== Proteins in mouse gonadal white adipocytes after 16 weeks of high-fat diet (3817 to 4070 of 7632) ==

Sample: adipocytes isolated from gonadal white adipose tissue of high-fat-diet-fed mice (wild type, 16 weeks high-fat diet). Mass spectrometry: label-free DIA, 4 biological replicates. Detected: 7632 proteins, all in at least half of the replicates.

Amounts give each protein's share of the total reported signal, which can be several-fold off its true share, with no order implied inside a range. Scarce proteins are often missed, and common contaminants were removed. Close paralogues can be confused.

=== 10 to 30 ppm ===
Abcb1a (ATP-dependent translocase ABCB1) [P21447]; Abcf3 (ATP-binding cassette sub-family F member 3) [Q8K268]; Adipor1 (Adiponectin receptor protein 1) [Q91VH1]; Ak9 (Adenylate kinase 9) [G3UYQ4]; Alox12 (Polyunsaturated fatty acid lipoxygenase ALOX12) [P39655]; Amacr (Alpha-methylacyl-CoA racemase) [O09174]; Ap1s2 (AP-1 complex subunit sigma-2) [Q9DB50]; Apbb2 (Amyloid beta precursor protein binding family B member 2) [Q9DBR4]; Apom (Apolipoprotein M) [Q9Z1R3]; Arhgap22 (Rho GTPase-activating protein 22) [Q8BL80]; Armcx3 (Armadillo repeat-containing X-linked protein 3) [Q8BHS6]; Arpc1a (Actin-related protein 2/3 complex subunit 1A) [Q9R0Q6]; Ate1 (Arginyl-tRNA--protein transferase 1) [Q9Z2A5]; Atg12 (Ubiquitin-like protein ATG12) [Q9CQY1]; Atg4a (Cysteine protease ATG4A) [Q8C9S8]; Atg5 (Autophagy protein 5) [Q99J83]; Atp11c (Phospholipid-transporting ATPase 11C) [Q9QZW0]; Atp8a1 (Phospholipid-transporting ATPase IA) [P70704]; Atxn3 (Ataxin-3) [Q9CVD2]; Bcas2 (Pre-mRNA-splicing factor SPF27) [Q9D287]; Bet1 (BET1 homolog) [O35623]; Bloc1s1 (Biogenesis of lysosome-related organelles complex 1 subunit 1) [O55102]; Bltp3b (Bridge-like lipid transfer protein family member 3B) [A2RSJ4]; Bnip3 (BCL2/adenovirus E1B 19 kDa protein-interacting protein 3) [O55003]; C030006K11Rik (RIKEN cDNA C030006K11 gene) [Q9D1W4]; Ca13 (Carbonic anhydrase 13) [Q9D6N1]; Cab39l (Calcium-binding protein 39-like) [Q9DB16]; Camk2g (Calcium/calmodulin-dependent protein kinase type II subunit gamma) [Q923T9]; Casp6 (Caspase-6) [O08738].
Cc2d1b (Coiled-coil and C2 domain-containing protein 1B) [Q8BRN9]; Ccdc124 (Coiled-coil domain-containing protein 124) [Q9D8X2]; Ccdc91 (Coiled-coil domain-containing protein 91) [Q9D8L5]; Ccp110 (Centriolar coiled-coil protein of 110 kDa) [Q7TSH4]; Cd82 (CD82 antigen) [P40237]; Cdc23 (Cell division cycle protein 23 homolog) [Q8BGZ4]; Cdc42ep4 (Cdc42 effector protein 4) [Q9JM96]; Ciapin1 (Anamorsin) [Q8WTY4]; Clec2d (C-type lectin domain family 2 member D) [Q91V08]; Cln8 (Protein CLN8) [Q9QUK3]; Clpb (Mitochondrial disaggregase) [Q60649]; Cmip (C-Maf-inducing protein) [Q9D486]; Cnot2 (CCR4-NOT transcription complex subunit 2) [Q8C5L3]; Coa7 (Cytochrome c oxidase assembly factor 7) [Q921H9]; Cog1 (Conserved oligomeric Golgi complex subunit 1) [Q9Z160]; Col5a2 (Collagen alpha-2(V) chain) [Q3U962]; Cops7b (COP9 signalosome complex subunit 7b) [Q8BV13]; Crlf3 (Cytokine receptor-like factor 3) [Q9Z2L7]; Csf2ra (Granulocyte-macrophage colony-stimulating factor receptor subunit alpha) [Q00941]; Ctdsp1 (Carboxy-terminal domain RNA polymerase II polypeptide A small phosphatase 1) [P58466]; Ctnna2 (Catenin alpha-2) [Q61301]; Cwf19l1 (CWF19-like protein 1) [Q8CI33]; Dbn1 (Drebrin) [Q9QXS6]; Ddx42 (ATP-dependent RNA helicase DDX42) [Q810A7]; Dgkz (Diacylglycerol kinase zeta) [Q80UP3]; Dhx30 (ATP-dependent RNA helicase DHX30) [Q99PU8]; Dip2b (Disco-interacting protein 2 homolog B) [Q3UH60]; Dmrtc1b (DMRT-like family C1b) [A2AI93]; Dnajb12 (DnaJ homolog subfamily B member 12) [Q9QYI4].
Dnmt1 (DNA (cytosine-5)-methyltransferase 1) [P13864]; Dock6 (Dedicator of cytokinesis protein 6) [Q8VDR9]; Dpysl4 (Dihydropyrimidinase-related protein 4) [O35098]; Efl1 (Elongation factor-like GTPase 1) [Q8C0D5]; Efnb1 (Ephrin-B1) [P52795]; Epdr1 (Mammalian ependymin-related protein 1) [Q99M71]; Erc1 (ELKS/Rab6-interacting/CAST family member 1) [Q99MI1]; Fam98a (Protein FAM98A) [Q3TJZ6]; Fbxl20 (F-box/LRR-repeat protein 20) [Q9CZV8]; Fbxo3 (F-box only protein 3) [Q9DC63]; Fip1l1 (Pre-mRNA 3'-end-processing factor FIP1) [Q9D824]; Fnbp1l (Formin-binding protein 1-like) [Q8K012]; Frmd8 (FERM domain-containing protein 8) [Q3UFK8]; Fuca1 (Tissue alpha-L-fucosidase) [Q99LJ1]; Fv4 (Retrovirus-related Env polyprotein from Fv-4 locus) [P11370]; Fyco1 (FYVE and coiled-coil domain-containing protein 1) [Q8VDC1]; Galnt1 (Polypeptide N-acetylgalactosaminyltransferase 1) [O08912]; Gar1 (H/ACA ribonucleoprotein complex subunit 1) [Q9CY66]; Garin4 (Golgi associated RAB2 interactor family member 4) [B7XG49]; Get4 (Golgi to ER traffic protein 4 homolog) [Q9D1H7]; Gm21776 [J3KML9]; Gmip (GEM-interacting protein) [Q6PGG2]; Gne (Bifunctional UDP-N-acetylglucosamine 2-epimerase/N-acetylmannosamine kinase) [Q91WG8]; Grcc10 (Protein C10) [O35127]; Grsf1 (G-rich sequence factor 1) [Q8C5Q4]; Gtf2f2 (General transcription factor IIF subunit 2) [Q8R0A0]; Hdac3 (Histone deacetylase 3) [O88895]; Hdgfl3 (Hepatoma-derived growth factor-related protein 3) [Q9JMG7]; Hdhd3 (Haloacid dehalogenase-like hydrolase domain-containing protein 3) [Q9CYW4].
Heatr5a (HEAT repeat-containing protein 5A) [Q5PRF0]; Hspa4l (Heat shock 70 kDa protein 4L) [P48722]; Iba57 (Iron-sulfur cluster assembly factor IBA57, mitochondrial) [Q8CAK1]; Il3ra (Interleukin-3 receptor subunit alpha) [P26952]; Inpp1 (Inositol polyphosphate 1-phosphatase) [P49442]; Irak4 (Interleukin-1 receptor-associated kinase 4) [Q8R4K2]; Iws1 (Protein IWS1 homolog) [Q8C1D8]; Jakmip1 (Janus kinase and microtubule-interacting protein 1) [Q8BVL9]; Jtb (Protein JTB) [O88824]; Kirrel1 (Kin of IRRE-like protein 1) [Q80W68]; Kpna2 (Importin subunit alpha-1) [P52293]; Lbp (Lipopolysaccharide-binding protein) [Q61805]; Lipt2 (Octanoyl-[acyl-carrier-protein]:protein N-octanoyltransferase LIPT2, mitochondrial) [Q9D009]; Lsm12 (Protein LSM12) [Q9D0R8]; Luzp1 (Leucine zipper protein 1) [Q8R4U7]; Mak16 (Protein MAK16 homolog) [Q8BGS0]; Manba (Beta-mannosidase) [Q8K2I4]; Map4k4 (Mitogen-activated protein kinase kinase kinase kinase 4) [P97820]; Mblac2 (Acyl-coenzyme A thioesterase MBLAC2) [Q8BL86]; Mcl1 (Induced myeloid leukemia cell differentiation protein Mcl-1 homolog) [P97287]; Mfsd8 (Major facilitator superfamily domain-containing protein 8) [Q8BH31]; Miga2 (Mitoguardin 2) [Q8BK03]; Mob2 (MOB kinase activator 2) [Q8VI63]; Mpv17 (Mitochondrial inner membrane protein Mpv17) [P19258]; Mrpl18 (Large ribosomal subunit protein uL18m) [Q9CQL5]; Mrpl23 (Large ribosomal subunit protein uL23m) [O35972]; Mrpl39 (Large ribosomal subunit protein mL39) [Q9JKF7]; Mrpl47 (Large ribosomal subunit protein uL29m) [Q8K2Y7]; Mrpl53 (Large ribosomal subunit protein mL53) [Q9D1H8].
Mrpl58 (Large ribosomal subunit protein mL62) [Q8R035]; Mrps18a (Large ribosomal subunit protein mL66) [Q99N85]; Mrps21 (Small ribosomal subunit protein bS21m) [P58059]; Mrps30 (Large ribosomal subunit protein mL65) [Q9D0G0]; Mrps7 (Small ribosomal subunit protein uS7m) [Q80X85]; Mtg1 (Mitochondrial ribosome-associated GTPase 1) [Q8R2R6]; Mtmr10 (Myotubularin-related protein 10) [Q7TPM9]; Naa10 (N-alpha-acetyltransferase 10) [Q9QY36]; Nab2 (NGFI-A-binding protein 2) [Q61127]; Ncoa5 (Nuclear receptor coactivator 5) [Q91W39]; Necap1 (Adaptin ear-binding coat-associated protein 1) [Q9CR95]; Nfatc2 (Nuclear factor of activated T-cells, cytoplasmic 2) [Q60591]; Nfkb2 (Nuclear factor NF-kappa-B p100 subunit) [Q9WTK5]; Nol9 (Polynucleotide 5'-hydroxyl-kinase NOL9) [Q3TZX8]; Nrbp1 (Nuclear receptor-binding protein) [Q99J45]; Nrip2 (Nuclear receptor interacting protein 2) [A0A0N4SUN5]; Nubp2 (Cytosolic Fe-S cluster assembly factor NUBP2) [Q9R061]; Nudt16 (U8 snoRNA-decapping enzyme) [Q6P3D0]; Nup35 (Nucleoporin NUP35) [Q8R4R6]; Osmr (Oncostatin-M-specific receptor subunit beta) [O70458]; Otud4 (OTU domain-containing protein 4) [B2RRE7]; P4ha2 (Prolyl 4-hydroxylase subunit alpha-2) [Q60716]; Paqr4 (Progestin and adipoQ receptor family member 4) [Q9JJE4]; Pcyox1l (Prenylcysteine oxidase 1-like) [Q8C7K6]; Pdia5 (Protein disulfide-isomerase A5) [Q921X9]; Peak1 (Inactive tyrosine-protein kinase PEAK1) [Q69Z38]; Pelp1 (Proline-, glutamic acid- and leucine-rich protein 1) [Q9DBD5]; Pex10 (Peroxisome biogenesis factor 10) [B1AUE5]; Pfkfb3 (6-phosphofructo-2-kinase/fructose-2,6-biphosphatase 3) [A2AUP1].
Pgghg (Protein-glucosylgalactosylhydroxylysine glucosidase) [Q8BP56]; Phldb1 (Pleckstrin homology-like domain family B member 1) [Q6PDH0]; Phpt1 (14 kDa phosphohistidine phosphatase) [Q9DAK9]; Pid1 (PTB-containing, cubilin and LRP1-interacting protein) [Q3UBG2]; Plcb3 (1-phosphatidylinositol 4,5-bisphosphate phosphodiesterase beta-3) [P51432]; Plekha2 (Pleckstrin homology domain-containing family A member 2) [Q9ERS5]; Pml (Protein PML) [Q60953]; Polr2d (DNA-directed RNA polymerase II subunit RPB4) [Q9D7M8]; Ppig (Peptidyl-prolyl cis-trans isomerase G) [A2AR02]; Ppp1r12c (Protein phosphatase 1 regulatory subunit 12C) [Q3UMT1]; Ppp2r5b (Serine/threonine-protein phosphatase 2A 56 kDa regulatory subunit beta isoform) [Q6PD28]; Ppp4r2 (Serine/threonine-protein phosphatase 4 regulatory subunit 2) [Q0VGB7]; Prorsd1 (Prolyl-tRNA synthetase associated domain-containing protein 1) [Q9D820]; Prpsap2 (Phosphoribosyl pyrophosphate synthase-associated protein 2) [Q8R574]; Psmg1 (Proteasome assembly chaperone 1) [Q9JK23]; Psph (Phosphoserine phosphatase) [Q99LS3]; Pter (N-acetyltaurine hydrolase) [Q60866]; Ptgs1 (Prostaglandin G/H synthase 1) [P22437]; Ptk2 (Focal adhesion kinase 1) [P34152]; Ptpn7 (Tyrosine-protein phosphatase non-receptor type 7) [Q8BUM3]; Rab13 (Ras-related protein Rab-13) [Q9DD03]; Rab6b (Ras-related protein Rab-6B) [P61294]; Ralbp1 (RalA-binding protein 1) [Q62172]; Rbm17 (Splicing factor 45) [Q8JZX4]; Rbms2 (RNA-binding motif, single-stranded-interacting protein 2) [Q8VC70]; Rfc2 (Replication factor C subunit 2) [Q9WUK4]; Rfc4 (Replication factor C subunit 4) [Q99J62]; Rint1 (RAD50-interacting protein 1) [Q8BZ36]; Ripk1 (Receptor-interacting serine/threonine-protein kinase 1) [Q60855].
Rnaset2a (Ribonuclease T2-A) [C0HKG5]; Rnf11 (RING finger protein 11) [Q9QYK7]; Rnf170 (E3 ubiquitin-protein ligase RNF170) [Q8CBG9]; Rnf185 (E3 ubiquitin-protein ligase RNF185) [Q91YT2]; Rnmt (mRNA cap guanine-N(7) methyltransferase) [Q9D0L8]; Rpa3 (Replication protein A 14 kDa subunit) [Q9CQ71]; RtcA (RNA 3'-terminal phosphate cyclase) [Q9D7H3]; Rtn4ip1 (NAD(P)H oxidoreductase RTN4IP1, mitochondrial) [Q924D0]; Samd9l (Sterile alpha motif domain-containing protein 9-like) [Q69Z37]; Sco2 (Protein SCO2 homolog, mitochondrial) [Q8VCL2]; Sdf2 (Stromal cell-derived factor 2) [Q9DCT5]; Serpind1 (Heparin cofactor 2) [P49182]; Serpinf1 (Pigment epithelium-derived factor) [P97298]; Serping1 (Plasma protease C1 inhibitor) [P97290]; Setd3 (Actin-histidine N-methyltransferase) [Q91WC0]; Sgk1 (Serine/threonine-protein kinase Sgk1) [Q9WVC6]; Sipa1 (Signal-induced proliferation-associated protein 1) [P46062]; Slc12a9 (Solute carrier family 12 member 9) [Q99MR3]; Slc25a35 (Solute carrier family 25 member 35) [Q5SWT3]; Slc28a2 (Sodium/nucleoside cotransporter 2) [O88627]; Slc2a1 (Solute carrier family 2, facilitated glucose transporter member 1) [P17809]; Slc30a1 (Proton-coupled zinc antiporter SLC30A1) [Q60738]; Slc30a7 (Zinc transporter 7) [Q9JKN1]; Slc33a1 (Acetyl-coenzyme A transporter 1) [Q99J27]; Slc35b4 (Nucleotide sugar transporter SLC35B4) [Q8CIA5]; Slc44a3 (Choline transporter-like protein 3) [Q921V7]; Slc6a6 (Sodium- and chloride-dependent taurine transporter) [O35316]; Slc8a1 (Sodium/calcium exchanger 1) [P70414]; Snap47 (Synaptosomal-associated protein 47) [Q8R570].
Snrpb2 (U2 small nuclear ribonucleoprotein B'') [Q9CQI7]; Snrpf (Small nuclear ribonucleoprotein F) [P62307]; Snx7 (Sorting nexin-7) [Q9CY18]; Sra1 (Steroid receptor RNA activator 1) [Q80VJ2]; Srp9 (Signal recognition particle 9 kDa protein) [P49962]; Stau1 (Double-stranded RNA-binding protein Staufen homolog 1) [Q9Z108]; Stk3 (Serine/threonine-protein kinase 3) [Q9JI10]; Supt5h (Transcription elongation factor SPT5) [O55201]; Swi5 (DNA repair protein SWI5 homolog) [Q8K3D3]; Tbc1d22a (TBC1 domain family member 22A) [Q8R5A6]; Tbck (TBC domain-containing protein kinase-like protein) [Q8BM85]; Tbk1 (Serine/threonine-protein kinase TBK1) [Q9WUN2]; Tbl1xr1 (F-box-like/WD repeat-containing protein TBL1XR1) [Q8BHJ5]; Tbrg4 (FAST kinase domain-containing protein 4) [Q91YM4]; Tenm4 (Teneurin-4) [Q3UHK6]; Tgfb1i1 (Transforming growth factor beta-1-induced transcript 1 protein) [Q62219]; Thumpd3 (tRNA (guanine(6)-N(2))-methyltransferase THUMP3) [P97770]; Timm10b (Mitochondrial import inner membrane translocase subunit Tim10 B) [Q9WV96]; Timm23 (Mitochondrial import inner membrane translocase subunit Tim23) [Q9WTQ8]; Tkfc (Triokinase/FMN cyclase) [Q8VC30]; Tm6sf1 (Transmembrane 6 superfamily member 1) [P58749]; Tmem87a (Transmembrane protein 87A) [Q8BXN9]; Tmt1b (Thiol S-methyltransferase TMT1B) [Q9DD20]; Tmtc3 (Protein O-mannosyl-transferase TMTC3) [Q8BRH0]; Tpk1 (Thiamine pyrophosphokinase 1) [Q9R0M5]; Trappc2 (Trafficking protein particle complex subunit 2) [Q9CQP2]; Trip10 (Cdc42-interacting protein 4) [Q8CJ53]; Trmt2a (tRNA (uracil-5-)-methyltransferase homolog A) [Q8BNV1]; Tusc3 (Dolichyl-diphosphooligosaccharide--protein glycosyltransferase subunit TUSC3) [Q8BTV1].
Uaca (Uveal autoantigen with coiled-coil domains and ankyrin repeats) [Q8CGB3]; Ubap1 (Ubiquitin-associated protein 1) [Q8BH48]; Ube2o ((E3-independent) E2 ubiquitin-conjugating enzyme UBE2O) [Q6ZPJ3]; Ublcp1 (Ubiquitin-like domain-containing CTD phosphatase 1) [Q8BGR9]; Ubr3 (E3 ubiquitin-protein ligase UBR3) [Q5U430]; Ubtd1 (Ubiquitin domain-containing protein 1) [Q91WB7]; Uckl1 (Uridine-cytidine kinase-like 1) [Q91YL3]; Unc119 (Protein unc-119 homolog A) [Q9Z2R6]; Usp15 (Ubiquitin carboxyl-terminal hydrolase 15) [Q8R5H1]; Usp24 (Ubiquitin carboxyl-terminal hydrolase 24) [B1AY13]; Vil1 (Villin-1) [Q62468]; Vma22 (Vacuolar ATPase assembly protein VMA22) [Q8VE99]; Vps37c (Vacuolar protein sorting-associated protein 37C) [Q8R105]; Washc3 (WASH complex subunit 3) [Q9CR27]; Wdr7 (WD repeat-containing protein 7) [Q920I9]; Wdr70 (WD repeat-containing protein 70) [Q3TWF6]; Ythdf2 (YTH domain-containing family protein 2) [Q91YT7]; Zbtb8os (Protein archease) [Q505B7]; Zfpl1 (Zinc finger protein-like 1) [Q9DB43]; Zfyve16 (Zinc finger FYVE domain-containing protein 16) [Q80U44]; Znfx1 (NFX1-type zinc finger-containing protein 1) [Q8R151]; Zranb2 (Zinc finger Ran-binding domain-containing protein 2) [Q9R020].